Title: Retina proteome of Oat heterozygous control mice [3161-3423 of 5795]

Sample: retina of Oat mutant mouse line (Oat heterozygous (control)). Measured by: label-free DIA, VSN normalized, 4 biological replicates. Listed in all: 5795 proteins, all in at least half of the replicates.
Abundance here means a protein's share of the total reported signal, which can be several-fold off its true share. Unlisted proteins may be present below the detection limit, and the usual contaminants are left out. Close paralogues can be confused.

3161. Crb2 – Protein crumbs homolog 2	17 ppm
3162. Apc – Adenomatous polyposis coli protein	17 ppm
3163. Igf2bp3 – Insulin-like growth factor 2 mRNA-binding protein 3	17 ppm
3164. Psmg3 – Proteasome assembly chaperone 3	17 ppm
3165. Vps35l – VPS35 endosomal protein-sorting factor-like	17 ppm
3166. Nelfa – Negative elongation factor A	17 ppm
3167. Rsf1 – Remodeling and spacing factor 1	17 ppm
3168. Vamp3 – Vesicle-associated membrane protein 3	17 ppm
3169. Ptcd3 – Small ribosomal subunit protein mS39	17 ppm
3170. Tacc2 – Transforming acidic coiled-coil-containing protein 2	17 ppm
3171. Slc25a23 – Mitochondrial adenyl nucleotide antiporter SLC25A23	17 ppm
3172. B3gat3 – Galactosylgalactosylxylosylprotein 3-beta-glucuronosyltransferase 3	17 ppm
3173. Mtco1 – Cytochrome c oxidase subunit 1	17 ppm
3174. Wasf1 – Actin-binding protein WASF1	17 ppm
3175. Pmm1 – Phosphomannomutase 1	17 ppm
3176. Exoc3 – Exocyst complex component 3	17 ppm
3177. Fam234a – Protein FAM234A	17 ppm
3178. Mapda – N6-Methyl-AMP deaminase	17 ppm
3179. Ralb – Ras-related protein Ral-B	17 ppm
3180. Nacc1 – Nucleus accumbens-associated protein 1	17 ppm
3181. Znf462 – Zinc finger protein 462	17 ppm
3182. Plppr3 – Phospholipid phosphatase-related protein type 3	17 ppm
3183. Map2k4 – Dual specificity mitogen-activated protein kinase kinase 4	17 ppm
3184. Dlg1 – Disks large homolog 1	17 ppm
3185. Dpp9 – Dipeptidyl peptidase 9	17 ppm
3186. Nova1 – RNA-binding protein Nova-1	17 ppm
3187. Enpp5 – Ectonucleotide pyrophosphatase/phosphodiesterase family member 5	17 ppm
3188. Tlk2 – Serine/threonine-protein kinase tousled-like 2	17 ppm
3189. Thap11 – THAP domain-containing protein 11	17 ppm
3190. Znf24 – Zinc finger protein 24	17 ppm
3191. Eif2b2 – Translation initiation factor eIF2B subunit beta	17 ppm
3192. Exosc2 – Exosome complex component RRP4	17 ppm
3193. Ankfy1 – Rabankyrin-5	17 ppm
3194. Shroom2 – Protein Shroom2	17 ppm
3195. Wdr12 – Ribosome biogenesis protein WDR12	17 ppm
3196. Bphl – Serine hydrolase BPHL	17 ppm
3197. Trp53rka – non-specific serine/threonine protein kinase	17 ppm
3198. Usp15 – Ubiquitin carboxyl-terminal hydrolase 15	17 ppm
3199. Gpatch11 – G patch domain-containing protein 11	17 ppm
3200. Phf8 – Histone lysine demethylase PHF8	17 ppm
3201. Fnbp4 – Formin-binding protein 4	17 ppm
3202. Txnl4a – Thioredoxin-like protein 4A	17 ppm
3203. Selenof – Selenoprotein F	17 ppm
3204. Tmem165 – Putative divalent cation/proton antiporter TMEM165	17 ppm
3205. Gria4 – Glutamate receptor 4	17 ppm
3206. Rap1gap2 – Rap1 GTPase-activating protein 2	17 ppm
3207. Cog5 – Conserved oligomeric Golgi complex subunit 5	17 ppm
3208. Jagn1 – Protein jagunal homolog 1	17 ppm
3209. Lgmn – Legumain	17 ppm
3210. Spats2 – Spermatogenesis-associated serine-rich protein 2	17 ppm
3211. Rmdn1 – Regulator of microtubule dynamics protein 1	17 ppm
3212. Ap4e1 – AP-4 complex subunit epsilon-1	16 ppm
3213. Cux1 – Homeobox protein cut-like 1	16 ppm
3214. Cntn5 – Contactin-5	16 ppm
3215. Smg8 – Nonsense-mediated mRNA decay factor SMG8	16 ppm
3216. Mbnl2 – Muscleblind-like protein 2	16 ppm
3217. Shtn1 – Shootin-1	16 ppm
3218. Sun2 – SUN domain-containing protein 2	16 ppm
3219. Akt1 – RAC-alpha serine/threonine-protein kinase	16 ppm
3220. Anapc4 – Anaphase-promoting complex subunit 4	16 ppm
3221. Ssbp3 – Single-stranded DNA-binding protein 3	16 ppm
3222. Ilk – Scaffold protein ILK	16 ppm
3223. Stx1a – Syntaxin-1A	16 ppm
3224. Lgals1 – Galectin-1	16 ppm
3225. Dda1 – DET1- and DDB1-associated protein 1	16 ppm
3226. Gabarapl2 – Gamma-aminobutyric acid receptor-associated protein-like 2	16 ppm
3227. Rusf1 – RUS family member 1	16 ppm
3228. Ttc8 – Tetratricopeptide repeat protein 8	16 ppm
3229. Cert1 – Ceramide transfer protein	16 ppm
3230. Pqbp1 – Polyglutamine-binding protein 1	16 ppm
3231. Brcc3 – Lys-63-specific deubiquitinase BRCC36	16 ppm
3232. Kras – GTPase KRas	16 ppm
3233. Mff – Mitochondrial fission factor	16 ppm
3234. Rab28 – Ras-related protein Rab-28	16 ppm
3235. Elmo2 – Engulfment and cell motility protein 2	16 ppm
3236. Taok2 – Serine/threonine-protein kinase TAO2	16 ppm
3237. Tbc1d15 – TBC1 domain family member 15	16 ppm
3238. Atl2 – Atlastin-2	16 ppm
3239. Slc25a25 – Mitochondrial adenyl nucleotide antiporter SLC25A25	16 ppm
3240. Atg5 – Autophagy protein 5	16 ppm
3241. Mbtd1 – MBT domain-containing protein 1	16 ppm
3242. Dhx32 – Putative pre-mRNA-splicing factor ATP-dependent RNA helicase DHX32	16 ppm
3243. Srpk1 – SRSF protein kinase 1	16 ppm
3244. Rsu1 – Ras suppressor protein 1	16 ppm
3245. Zc3h7b – Zinc finger CCCH type-containing 7B	16 ppm
3246. Naglu – Alpha-N-acetylglucosaminidase	16 ppm
3247. Gfm1 – Elongation factor G, mitochondrial	16 ppm
3248. Asap2 – Arf-GAP with SH3 domain, ANK repeat and PH domain-containing protein 2	16 ppm
3249. Med23 – Mediator of RNA polymerase II transcription subunit 23	16 ppm
3250. Stxbp3 – Syntaxin-binding protein 3	16 ppm
3251. Crlf3 – Cytokine receptor-like factor 3	16 ppm
3252. Sars2 – Serine--tRNA ligase, mitochondrial	16 ppm
3253. Rab24 – Ras-related protein Rab-24	16 ppm
3254. Tmem87a – Transmembrane protein 87A	16 ppm
3255. Itgb8 – Integrin beta-8	16 ppm
3256. Znf385b – Zinc finger protein 385B	16 ppm
3257. Urm1 – Ubiquitin-related modifier 1	16 ppm
3258. Nmt2 – Glycylpeptide N-tetradecanoyltransferase 2	16 ppm
3259. Pus1 – Pseudouridylate synthase 1 homolog	16 ppm
3260. Sec61a2 – Protein transport protein Sec61 subunit alpha isoform 2	16 ppm
3261. Kirrel1 – Kin of IRRE-like protein 1	16 ppm
3262. Bicd2 – Protein bicaudal D homolog 2	16 ppm
3263. Trim33 – E3 ubiquitin-protein ligase TRIM33	16 ppm
3264. Chn1 – N-chimaerin	16 ppm
3265. Znf771 – Zinc finger protein 771	16 ppm
3266. Dtd2 – D-aminoacyl-tRNA deacylase 2	16 ppm
3267. Eloa – Elongin-A	16 ppm
3268. Tmem263 – Transmembrane protein 263	16 ppm
3269. Swi5 – DNA repair protein SWI5 homolog	16 ppm
3270. Emc4 – ER membrane protein complex subunit 4	16 ppm
3271. Sap30bp – SAP30-binding protein	16 ppm
3272. Washc5 – WASH complex subunit 5	16 ppm
3273. Ahsa2 – Activator of 90 kDa heat shock protein ATPase homolog 2	16 ppm
3274. Znf516 – Zinc finger protein 516	15 ppm
3275. Spcs3 – Signal peptidase complex subunit 3	15 ppm
3276. Gmpr2 – GMP reductase 2	15 ppm
3277. Psmg2 – Proteasome assembly chaperone 2	15 ppm
3278. Abcg2 – Broad substrate specificity ATP-binding cassette transporter ABCG2	15 ppm
3279. Strip1 – Striatin-interacting protein 1	15 ppm
3280. Chkb – Choline/ethanolamine kinase	15 ppm
3281. Heph – Hephaestin	15 ppm
3282. Klhl18 – Kelch-like 18	15 ppm
3283. Ric8a – Chaperone Ric-8A	15 ppm
3284. Nek7 – Serine/threonine-protein kinase Nek7	15 ppm
3285. Fam193a – Protein FAM193A	15 ppm
3286. Mrpl49 – Large ribosomal subunit protein mL49	15 ppm
3287. Cps1 – Carbamoyl-phosphate synthase [ammonia], mitochondrial	15 ppm
3288. Lca5 – Lebercilin	15 ppm
3289. Dgki – Diacylglycerol kinase iota	15 ppm
3290. Tmod3 – Tropomodulin-3	15 ppm
3291. Slc25a1 – Tricarboxylate transport protein, mitochondrial	15 ppm
3292. Rwdd1 – RWD domain-containing protein 1	15 ppm
3293. Stat1 – Signal transducer and activator of transcription 1	15 ppm
3294. Prpf39 – Pre-mRNA-processing factor 39	15 ppm
3295. Ormdl3 – ORM1-like protein 3	15 ppm
3296. Numbl – Numb-like protein	15 ppm
3297. Rapgef1 – Rap guanine nucleotide exchange factor (GEF) 1	15 ppm
3298. Plcb1 – 1-phosphatidylinositol 4,5-bisphosphate phosphodiesterase beta-1	15 ppm
3299. Scyl1 – N-terminal kinase-like protein	15 ppm
3300. Nmnat1 – Nicotinamide/nicotinic acid mononucleotide adenylyltransferase 1	15 ppm
3301. Srbd1 – S1 RNA-binding domain-containing protein 1	15 ppm
3302. Dhx8 – ATP-dependent RNA helicase DHX8	15 ppm
3303. Arsb – Arylsulfatase B	15 ppm
3304. Rap1a – Ras-related protein Rap-1A	15 ppm
3305. Lamtor3 – Ragulator complex protein LAMTOR3	15 ppm
3306. Prrc1 – Protein PRRC1	15 ppm
3307. Ncs1 – Neuronal calcium sensor 1	15 ppm
3308. Scaper – S phase cyclin A-associated protein in the ER	15 ppm
3309. Thoc7 – THO complex subunit 7 homolog	15 ppm
3310. Mepce – 7SK snRNA methylphosphate capping enzyme	15 ppm
3311. Mrfap1 – MORF4 family-associated protein 1	15 ppm
3312. Icmt – Protein-S-isoprenylcysteine O-methyltransferase	15 ppm
3313. Wdr91 – WD repeat-containing protein 91	15 ppm
3314. Brsk1 – Serine/threonine-protein kinase BRSK1	15 ppm
3315. Stat5b – Signal transducer and activator of transcription 5B	15 ppm
3316. Hspa12b – Heat shock 70 kDa protein 12B	15 ppm
3317. Cacna2d1 – Voltage-dependent calcium channel subunit alpha-2/delta-1	15 ppm
3318. Camlg – Guided entry of tail-anchored proteins factor CAMLG	15 ppm
3319. Tmed4 – Transmembrane emp24 domain-containing protein 4	15 ppm
3320. Nras – GTPase NRas	15 ppm
3321. Xrcc4 – DNA repair protein XRCC4	15 ppm
3322. Amfr – E3 ubiquitin-protein ligase AMFR	15 ppm
3323. Cdc40 – Pre-mRNA-processing factor 17	15 ppm
3324. Snx16 – Sorting nexin-16	15 ppm
3325. Esyt1 – Extended synaptotagmin-1	15 ppm
3326. Heatr3 – HEAT repeat-containing protein 3	15 ppm
3327. Arpc1b – Actin-related protein 2/3 complex subunit 1B	15 ppm
3328. Rabl2 – Rab-like protein 2A	14 ppm
3329. Itch – E3 ubiquitin-protein ligase Itchy	14 ppm
3330. Crbn – Protein cereblon	14 ppm
3331. Ano2 – Anoctamin-2	14 ppm
3332. H2ax – Histone H2AX	14 ppm
3333. Pdk3 – [Pyruvate dehydrogenase (acetyl-transferring)] kinase isozyme 3, mitochondrial	14 ppm
3334. Hexb – Beta-hexosaminidase subunit beta	14 ppm
3335. Dtymk – Thymidylate kinase	14 ppm
3336. Cplx2 – Complexin-2	14 ppm
3337. Atg7 – Ubiquitin-like modifier-activating enzyme ATG7	14 ppm
3338. Ppp1r14b – Protein phosphatase 1 regulatory subunit 14B	14 ppm
3339. Dffa – DNA fragmentation factor subunit alpha	14 ppm
3340. Dnaaf10 – Dynein axonemal assembly factor 10	14 ppm
3341. Dohh – Deoxyhypusine hydroxylase	14 ppm
3342. Rars2 – Probable arginine--tRNA ligase, mitochondrial	14 ppm
3343. Tmem11 – Transmembrane protein 11, mitochondrial	14 ppm
3344. Smpd4 – Sphingomyelin phosphodiesterase 4	14 ppm
3345. Gabrb3 – Gamma-aminobutyric acid receptor subunit beta-3	14 ppm
3346. Golph3 – Golgi phosphoprotein 3	14 ppm
3347. Zfp91 – E3 ubiquitin-protein ligase ZFP91	14 ppm
3348. Fra10ac1 – Protein FRA10AC1 homolog	14 ppm
3349. Mrpl4 – Large ribosomal subunit protein uL4m	14 ppm
3350. Yrdc – Threonylcarbamoyl-AMP synthase	14 ppm
3351. Fxyd6 – FXYD domain-containing ion transport regulator 6	14 ppm
3352. Mlst8 – Target of rapamycin complex subunit LST8	14 ppm
3353. Tmem126a – Transmembrane protein 126A	14 ppm
3354. Gba2 – Non-lysosomal glucosylceramidase	14 ppm
3355. Dhrs13 – Dehydrogenase/reductase SDR family member 13	14 ppm
3356. Anks1a – Ankyrin repeat and SAM domain-containing protein 1A	14 ppm
3357. Cdh11 – Cadherin-11	14 ppm
3358. Nol3 – Nucleolar protein 3	14 ppm
3359. Nrip1 – Nuclear receptor-interacting protein 1	14 ppm
3360. Mcm3 – DNA replication licensing factor MCM3	14 ppm
3361. Dctpp1 – dCTP pyrophosphatase 1	14 ppm
3362. Rab27a – Ras-related protein Rab-27A	14 ppm
3363. Fam50a – Protein FAM50A	14 ppm
3364. Tasor – Protein TASOR	14 ppm
3365. Ubac2 – Ubiquitin-associated domain-containing protein 2	14 ppm
3366. Cttnbp2nl – CTTNBP2 N-terminal-like protein	14 ppm
3367. Adgrl3 – Adhesion G protein-coupled receptor L3	14 ppm
3368. Kdm5c – Lysine-specific demethylase 5C	14 ppm
3369. Vps33b – Vacuolar protein sorting-associated protein 33B	14 ppm
3370. Lnpep – Leucyl-cystinyl aminopeptidase	14 ppm
3371. Chordc1 – Cysteine and histidine-rich domain-containing protein 1	14 ppm
3372. Btf3 – Transcription factor BTF3	14 ppm
3373. Rpl28 – Large ribosomal subunit protein eL28	14 ppm
3374. Qtrt2 – Queuine tRNA-ribosyltransferase accessory subunit 2	14 ppm
3375. Eed – Polycomb protein EED	14 ppm
3376. Bola1 – BolA-like protein 1	14 ppm
3377. Fiz1 – Flt3-interacting zinc finger protein 1	14 ppm
3378. Slc39a7 – Zinc transporter SLC39A7	14 ppm
3379. Dpp8 – Dipeptidyl peptidase 8	14 ppm
3380. Synj2bp – Synaptojanin-2-binding protein	14 ppm
3381. Dab2ip – Disabled homolog 2-interacting protein	14 ppm
3382. L3hypdh – Trans-L-3-hydroxyproline dehydratase	14 ppm
3383. Med24 – Mediator of RNA polymerase II transcription subunit 24	14 ppm
3384. Cdk7 – Cyclin-dependent kinase 7	14 ppm
3385. Pitpnc1 – Cytoplasmic phosphatidylinositol transfer protein 1	14 ppm
3386. Arrb2 – Beta-arrestin-2	14 ppm
3387. Tbk1 – Serine/threonine-protein kinase TBK1	14 ppm
3388. Rab4a – Ras-related protein Rab-4A	14 ppm
3389. Acyp2 – Acylphosphatase-2	14 ppm
3390. Nova2 – RNA-binding protein Nova-2	14 ppm
3391. Naa16 – N-alpha-acetyltransferase 16, NatA auxiliary subunit	14 ppm
3392. Jam2 – Junctional adhesion molecule B	13 ppm
3393. Mboat7 – Membrane-bound acylglycerophosphatidylinositol O-acyltransferase MBOAT7	13 ppm
3394. Dbr1 – Lariat debranching enzyme	13 ppm
3395. C2cd5 – C2 domain-containing protein 5	13 ppm
3396. Commd3 – COMM domain-containing protein 3	13 ppm
3397. Npc1 – NPC intracellular cholesterol transporter 1	13 ppm
3398. Aftph – Aftiphilin	13 ppm
3399. Evi5l – Ecotropic viral integration site 5-like	13 ppm
3400. Ciao2b – Cytosolic iron-sulfur assembly component 2B	13 ppm
3401. Hddc2 – 5'-deoxynucleotidase HDDC2	13 ppm
3402. Kat7 – Histone acetyltransferase KAT7	13 ppm
3403. Tgs1 – Trimethylguanosine synthase	13 ppm
3404. Cpsf2 – Cleavage and polyadenylation specificity factor subunit 2	13 ppm
3405. Syt6 – Synaptotagmin-6	13 ppm
3406. Agps – Alkyldihydroxyacetonephosphate synthase, peroxisomal	13 ppm
3407. Olfm1 – Noelin	13 ppm
3408. Bbs9 – Protein PTHB1	13 ppm
3409. Rrs1 – Ribosome biogenesis regulatory protein homolog	13 ppm
3410. Cnot11 – CCR4-NOT transcription complex subunit 11	13 ppm
3411. Skic2 – Superkiller complex protein 2	13 ppm
3412. Pwp1 – Periodic tryptophan protein 1 homolog	13 ppm
3413. Abcb6 – ATP-binding cassette sub-family B member 6	13 ppm
3414. Tut7 – Terminal uridylyltransferase 7	13 ppm
3415. Pde6g – Retinal rod rhodopsin-sensitive cGMP 3',5'-cyclic phosphodiesterase subunit gamma	13 ppm
3416. Tmcc2 – Transmembrane and coiled-coil domains protein 2	13 ppm
3417. Rpp30 – Ribonuclease P protein subunit p30	13 ppm
3418. Zgpat – Zinc finger CCCH-type with G patch domain-containing protein	13 ppm
3419. Mrpl23 – Large ribosomal subunit protein uL23m	13 ppm
3420. Tbc1d23 – TBC1 domain family member 23	13 ppm
3421. Mfn1 – Mitofusin-1	13 ppm
3422. Akap5 – A-kinase anchor protein 5	13 ppm
3423. Pex5 – Peroxisomal targeting signal 1 receptor	13 ppm